**Caenorhabditis elegans Glycine Rich Secreted Protein (grsp-3)**

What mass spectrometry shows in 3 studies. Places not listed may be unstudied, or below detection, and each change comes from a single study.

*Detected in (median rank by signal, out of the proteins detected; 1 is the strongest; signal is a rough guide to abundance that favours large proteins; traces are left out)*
- whole body  rank 1500 of 5100 (3 studies, 1300 to 3300)

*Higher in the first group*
- whole adult Caenorhabditis elegans worms fed E. coli HT115 | adult day 12 vs adult day 2, both control RNAi | 1.7-fold (n=5)

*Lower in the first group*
- whole adult C. elegans worms | day 5 vs day 1 of adulthood, wild type | 4.4-fold (n=4)
- whole adult C. elegans worms | day 15 vs day 1 of adulthood, wild type | 9.3-fold (n=4)